# SPBC16E9.10c (Uncharacterized AAA domain-containing protein C16E9.10c), Schizosaccharomyces pombe

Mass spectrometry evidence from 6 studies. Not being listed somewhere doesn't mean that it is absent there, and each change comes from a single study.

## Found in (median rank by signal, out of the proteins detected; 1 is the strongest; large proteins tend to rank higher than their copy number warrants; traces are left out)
- cultured cells  #1400 of 3000 (2 studies, 1200 to 1600)

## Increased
- thiamine (6 h, slp1 repression) vs 0 h [fission yeast p41-nmt1:slp1 cells grown in EMM]: 1.5× (n=4)

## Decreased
- thiamine (3 h, slp1 repression) vs no thiamine (3 h) [fission yeast p41-nmt1:slp1 cells grown in EMM]: 1.8× (n=4)
- phosphate-free medium for 4 h vs before starvation [Schizosaccharomyces pombe whole-cell lysates]: 1.4×
- phosphate-free medium for 8 h vs before starvation [Schizosaccharomyces pombe whole-cell lysates]: 1.4×
- phosphate-free medium for 12 h vs before starvation [Schizosaccharomyces pombe whole-cell lysates]: 1.3×
- phosphate starvation for 12 h vs phosphate-replete medium [culture medium of Schizosaccharomyces pombe cells grown in defined synthetic medium for 12 h]: 2.8× (n=3)

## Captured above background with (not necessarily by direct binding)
- Epe1-GFP pull-down vs untagged control [anti-GFP pull-downs from Schizosaccharomyces pombe cells]: 4.4× (n=3)